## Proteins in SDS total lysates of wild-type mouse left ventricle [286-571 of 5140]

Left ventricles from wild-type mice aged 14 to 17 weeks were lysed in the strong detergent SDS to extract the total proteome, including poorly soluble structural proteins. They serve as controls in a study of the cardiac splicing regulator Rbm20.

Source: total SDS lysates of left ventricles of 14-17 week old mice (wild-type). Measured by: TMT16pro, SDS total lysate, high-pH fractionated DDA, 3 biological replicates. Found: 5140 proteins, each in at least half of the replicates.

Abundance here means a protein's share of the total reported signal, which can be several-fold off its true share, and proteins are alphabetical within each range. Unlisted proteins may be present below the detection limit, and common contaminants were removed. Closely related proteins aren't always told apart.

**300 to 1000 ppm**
gene	name
Acad11	Acyl-CoA dehydrogenase family member 11
Acss1	Acetyl-coenzyme A synthetase 2-like, mitochondrial
Aldh4a1	Delta-1-pyrroline-5-carboxylate dehydrogenase, mitochondrial
Anxa5	Annexin A5
Ap2a1	AP-2 complex subunit alpha-1
Bcam	Basal cell adhesion molecule
Cacna2d1	Voltage-dependent calcium channel subunit alpha-2/delta-1
Calr	Calreticulin
Cat	Catalase
Cavin2	Caveolae-associated protein 2
Cct2	T-complex protein 1 subunit beta
Cct4	T-complex protein 1 subunit delta
Cct8	T-complex protein 1 subunit theta
Cdh13	Cadherin-13
Clip1	CAP-Gly domain-containing linker protein 1
Col6a6	Collagen alpha-6(VI) chain
Coq8a	Atypical kinase COQ8A, mitochondrial
Csrp3	Cysteine and glycine-rich protein 3
Dcn	Decorin
Dctn1	Dynactin subunit 1
Ddx3x	ATP-dependent RNA helicase DDX3X
Ddx5	Probable ATP-dependent RNA helicase DDX5
Eea1	Early endosome antigen 1
Eif4g1	Eukaryotic translation initiation factor 4 gamma 1
Eml1	Echinoderm microtubule-associated protein-like 1
Epb41	Protein 4.1
Fasn	Fatty acid synthase
Fermt2	Fermitin family homolog 2
Gapdh	Glyceraldehyde-3-phosphate dehydrogenase
Gc	Vitamin D-binding protein
Glud1	Glutamate dehydrogenase 1, mitochondrial
Hdlbp	Vigilin
Hnrnpc	Heterogeneous nuclear ribonucleoproteins C1/C2
Hnrnpk	Heterogeneous nuclear ribonucleoprotein K
Hsd17b4	Peroxisomal multifunctional enzyme type 2
Hsp90aa1	Heat shock protein HSP 90-alpha
Iars2	Isoleucine--tRNA ligase, mitochondrial
Ilk	Scaffold protein ILK
Itgb1	Integrin beta-1
Kif5b	Kinesin-1 heavy chain
Lama4	Laminin subunit alpha-4
Lama5	Laminin subunit alpha-5
Letm1	Mitochondrial proton/calcium exchanger protein
Lmnb2	Lamin-B2
Lpl	Lipoprotein lipase
Map4	Microtubule-associated protein 4
Matr3	Matrin-3
Mb	Myoglobin
Mmaa	Methylmalonic aciduria type A homolog, mitochondrial
Mug1	Murinoglobulin-1
Mybphl	Myosin-binding protein H-like
Myh10	Myosin-10
Ndufs4	NADH dehydrogenase [ubiquinone] iron-sulfur protein 4, mitochondrial
Ndufs7	NADH dehydrogenase [ubiquinone] iron-sulfur protein 7, mitochondrial
Pabpc4	Polyadenylate-binding protein
Pacsin3	Protein kinase C and casein kinase II substrate protein 3
Palld	Palladin
Pam	Peptidyl-glycine alpha-amidating monooxygenase
Pdia3	Protein disulfide-isomerase A3
Pdlim5	PDZ and LIM domain protein 5
Pgm1	Phosphoglucomutase-1
Plg	Plasminogen
Ppp2r1a	Serine/threonine-protein phosphatase 2A 65 kDa regulatory subunit A alpha isoform
Rab10	Ras-related protein Rab-10
Rab14	Ras-related protein Rab-14
Rbmxl1	RNA binding motif protein, X-linked-like-1
Rpl11	Large ribosomal subunit protein uL5
Rpl4	Large ribosomal subunit protein uL4
Rpl5	Large ribosomal subunit protein uL18
Rpl6	Large ribosomal subunit protein eL6
Rps16	Small ribosomal subunit protein uS9
Rps4x	Small ribosomal subunit protein eS4
Serpinh1	Serpin H1
Snd1	Staphylococcal nuclease domain-containing protein 1
Stip1	Stress-induced-phosphoprotein 1
Trim72	Tripartite motif-containing protein 72
Ugp2	UTP--glucose-1-phosphate uridylyltransferase
Vps13c	Intermembrane lipid transfer protein VPS13C
Wdr1	WD repeat-containing protein 1
Xirp1	Xin actin-binding repeat-containing protein 1
Ywhae	14-3-3 protein epsilon
Ywhah	14-3-3 protein eta

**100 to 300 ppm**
gene	protein
Abcb8	Mitochondrial potassium channel ATP-binding subunit
Acad8	Isobutyryl-CoA dehydrogenase, mitochondrial
Acad9	Complex I assembly factor ACAD9, mitochondrial
Acadsb	Short/branched chain specific acyl-CoA dehydrogenase, mitochondrial
Acot2	Acyl-coenzyme A thioesterase 2, mitochondrial
Actn1	Alpha-actinin-1
Afg1l	AFG1-like ATPase
Akr1b1	Aldo-keto reductase family 1 member B1
Aldh2	Aldehyde dehydrogenase, mitochondrial
Aldh5a1	Succinate-semialdehyde dehydrogenase, mitochondrial
Anxa11	Annexin A11
Ap2m1	AP-2 complex subunit mu
Apob	Apolipoprotein B-100
Apoe	Apolipoprotein E
Apoh	Beta-2-glycoprotein 1
Asph	Aspartyl/asparaginyl beta-hydroxylase
Aspn	Asporin
Atad3a	ATPase family AAA domain-containing protein 3A
Atp5f1e	ATP synthase F(1) complex subunit epsilon, mitochondrial
Atp5me	ATP synthase F(0) complex subunit e, mitochondrial
Atp5mf	ATP synthase F(0) complex subunit f, mitochondrial
Atp5pd	ATP synthase peripheral stalk subunit d, mitochondrial
Bcap31	B-cell receptor-associated protein 31
Bckdha	2-oxoisovalerate dehydrogenase subunit alpha, mitochondrial
Bsg	Basigin
Ca2	Carbonic anhydrase 2
Cand1	Cullin-associated NEDD8-dissociated protein 1
Cap2	Adenylyl cyclase-associated protein 2
Capza2	F-actin-capping protein subunit alpha-2
Cav1	Caveolin-1
Cct3	T-complex protein 1 subunit gamma
Cct6a	T-complex protein 1 subunit zeta
Cdc37	Hsp90 co-chaperone Cdc37
Cdh2	Cadherin-2
Cfh	Complement factor H
Ckap5	Cytoskeleton-associated protein 5
Clasp1	CLIP-associating protein 1
Cluh	Clustered mitochondria protein homolog
Col4a2	Collagen alpha-2(IV) chain
Copa	Coatomer subunit alpha
Copb2	Coatomer subunit beta'
Coro6	Coronin-6
Cox5b	Cytochrome c oxidase subunit 5B, mitochondrial
Cp	Ceruloplasmin
Ctnna3	Catenin alpha-3
Cttn	Src substrate cortactin
Cul3	Cullin-3
Cyc1	Cytochrome c1, heme protein, mitochondrial
Cycs	Cytochrome c, somatic
Dag1	Dystroglycan 1
Dars1	Aspartate--tRNA ligase, cytoplasmic
Ddb1	DNA damage-binding protein 1
Dhrs7c	Dehydrogenase/reductase SDR family member 7C
Dhx9	ATP-dependent RNA helicase A
Dlst	Dihydrolipoyllysine-residue succinyltransferase component of 2-oxoglutarate dehydrogenase complex, mitochondrial
Dnaja3	DnaJ homolog subfamily A member 3, mitochondrial
Dnajb4	DnaJ homolog subfamily B member 4
Dnajc11	DnaJ homolog subfamily C member 11
Dnm2	Dynamin-2
Dsc2	Desmocollin-2
Dtna	Dystrobrevin alpha
Eci2	Enoyl-CoA delta isomerase 2
Eef1a1	Elongation factor 1-alpha 1
Eef1g	Elongation factor 1-gamma
Eif3c	Eukaryotic translation initiation factor 3 subunit C
Eif4a2	Eukaryotic initiation factor 4A-II
Epb41l2	Band 4.1-like protein 2
Ephx2	Bifunctional epoxide hydrolase 2
Esyt1	Extended synaptotagmin-1
Ezr	Ezrin
Fkbp4	Peptidyl-prolyl cis-trans isomerase FKBP4
Flot1	Flotillin-1
Fundc2	FUN14 domain-containing protein 2
Fxr1	RNA-binding protein FXR1
Fyco1	FYVE and coiled-coil domain-containing protein 1
Gdi2	Rab GDP dissociation inhibitor beta
Gfm1	Elongation factor G, mitochondrial
Glg1	Golgi apparatus protein 1
Golga4	Golgin subfamily A member 4
Golgb1	Golgi autoantigen, golgin subfamily b, macrogolgin 1
Gpd2	Glycerol-3-phosphate dehydrogenase, mitochondrial
Gys1	Glycogen [starch] synthase, muscle
H1-4	Histone H1.4
H2ac4	Histone H2A type 1-B
H2ax	Histone H2AX
Hibch	3-hydroxyisobutyryl-CoA hydrolase, mitochondrial
Hmgb1	High mobility group protein B1
Hmgn2	Non-histone chromosomal protein HMG-17
Hnrnpa3	Heterogeneous nuclear ribonucleoprotein A3
Hnrnpl	Heterogeneous nuclear ribonucleoprotein L
Hnrnpm	Heterogeneous nuclear ribonucleoprotein M
Hnrnpul2	Heterogeneous nuclear ribonucleoprotein U-like protein 2
Hp	Haptoglobin
Hspa12b	Heat shock 70 kDa protein 12B
Hspa4l	Heat shock 70 kDa protein 4L
Huwe1	E3 ubiquitin-protein ligase HUWE1
Idh1	Isocitrate dehydrogenase [NADP] cytoplasmic
Igf2r	Cation-independent mannose-6-phosphate receptor
Ighg2b	Immunoglobulin heavy constant gamma 2B
Ighm	Immunoglobulin heavy constant mu
Inppl1	Phosphatidylinositol 3,4,5-trisphosphate 5-phosphatase 2
Iqgap1	Ras GTPase-activating-like protein IQGAP1
Itga1	Integrin alpha-1
Itga7	Integrin alpha-7
Klhl41	Kelch-like protein 41
Kng1	Kininogen-1
Krt19	Keratin, type I cytoskeletal 19
Ldha	L-lactate dehydrogenase A chain
Limch1	LIM and calponin homology domains-containing protein 1
Lims1	LIM and senescent cell antigen-like-containing domain protein 1
Lmod2	Leiomodin-2
Lnpep	Leucyl-cystinyl aminopeptidase
Macroh2a1	Core histone macro-H2A.1
Me3	NADP-dependent malic enzyme, mitochondrial
Mfn1	Mitofusin-1
Mthfd1	C-1-tetrahydrofolate synthase, cytoplasmic
Mvp	Major vault protein
Myh1	Myosin-1
Myh3	Myosin-3
Myl4	Myosin light chain 4
Myl7	Myosin regulatory light chain 2, atrial isoform
Mylk	Myosin light chain kinase, smooth muscle
Mypn	Myopalladin
Myzap	Myocardial zonula adherens protein
Nampt	Nicotinamide phosphoribosyltransferase
Nceh1	Neutral cholesterol ester hydrolase 1
Ndrg2	Protein NDRG2
Ndufa12	NADH dehydrogenase [ubiquinone] 1 alpha subcomplex subunit 12
Ndufa8	NADH dehydrogenase [ubiquinone] 1 alpha subcomplex subunit 8
Ndufb5	NADH dehydrogenase [ubiquinone] 1 beta subcomplex subunit 5, mitochondrial
Neb	Nebulin
Nid2	Nidogen-2
Nme2	Nucleoside diphosphate kinase B
Nomo1	BOS complex subunit NOMO1
Nono	Non-POU domain-containing octamer-binding protein
Npepps	Puromycin-sensitive aminopeptidase
Npm1	Nucleophosmin
Nsf	Vesicle-fusing ATPase
Ogn	Mimecan
P4hb	Protein disulfide-isomerase
Pacsin2	Protein kinase C and casein kinase substrate in neurons protein 2
Pc	Pyruvate carboxylase, mitochondrial
Pccb	Propionyl-CoA carboxylase beta chain, mitochondrial
Pdia4	Protein disulfide-isomerase A4
Pgm5	Phosphoglucomutase-like protein 5
Pitrm1	Presequence protease, mitochondrial
Plaa	Phospholipase A-2-activating protein
Por	NADPH--cytochrome P450 reductase
Ppib	Peptidyl-prolyl cis-trans isomerase B
Ppif	Peptidyl-prolyl cis-trans isomerase F, mitochondrial
Ppp1r12a	Protein phosphatase 1 regulatory subunit 12A
Prdx1	Peroxiredoxin-1
Prdx2	Peroxiredoxin-2
Prdx3	Thioredoxin-dependent peroxide reductase, mitochondrial
Psmc1	26S proteasome regulatory subunit 4
Psmd1	26S proteasome non-ATPase regulatory subunit 1
Psmd11	26S proteasome non-ATPase regulatory subunit 11
Psmd2	26S proteasome non-ATPase regulatory subunit 2
Psmd3	26S proteasome non-ATPase regulatory subunit 3
Ptpn11	Tyrosine-protein phosphatase non-receptor type 11
Rack1	Small ribosomal subunit protein RACK1
Ranbp2	E3 SUMO-protein ligase RanBP2
Rars1	Arginine--tRNA ligase, cytoplasmic
Rdx	Radixin
Rpl10a	Large ribosomal subunit protein uL1
Rpl23	Large ribosomal subunit protein uL14
Rpl27	Large ribosomal subunit protein eL27
Rpl3	Large ribosomal subunit protein uL3
Rpl35a	Large ribosomal subunit protein eL33
Rplp0	Large ribosomal subunit protein uL10
Rpn1	Dolichyl-diphosphooligosaccharide--protein glycosyltransferase subunit 1
Rps18	Small ribosomal subunit protein uS13
Rtn4ip1	NAD(P)H oxidoreductase RTN4IP1, mitochondrial
Sdr39u1	Epimerase family protein SDR39U1
Sec31a	Protein transport protein Sec31A
Selenbp1	Methanethiol oxidase
Serpinc1	Antithrombin-III
Sfpq	Splicing factor, proline- and glutamine-rich
Slc12a7	Solute carrier family 12 member 7
Slc8a1	Sodium/calcium exchanger 1
Smc1a	Structural maintenance of chromosomes protein 1A
Snta1	Alpha-1-syntrophin
Spg7	Mitochondrial inner membrane m-AAA protease component paraplegin
Sqor	Sulfide:quinone oxidoreductase, mitochondrial
Stom	Stomatin
Sun2	SUN domain-containing protein 2
Syne1	Nesprin-1
Synpo	Synaptopodin
Tfam	Transcription factor A, mitochondrial
Thbs1	Thrombospondin-1
Tjp1	Tight junction protein 1
Tmod1	Tropomodulin-1
Tnxb	Tenascin XB
Tpi1	Triosephosphate isomerase
Tpm2	Tropomyosin beta chain
Trdn	Triadin
Trip10	Cdc42-interacting protein 4
Tubb1	Tubulin beta-1 chain
Tubb4b	Tubulin beta-4B chain
Txlnb	Beta-taxilin
Ubr4	E3 ubiquitin-protein ligase UBR4
Uggt1	UDP-glucose:glycoprotein glucosyltransferase 1
Usp9x	Ubiquitin carboxyl-terminal hydrolase 9X
Vps13d	Vacuolar protein sorting 13D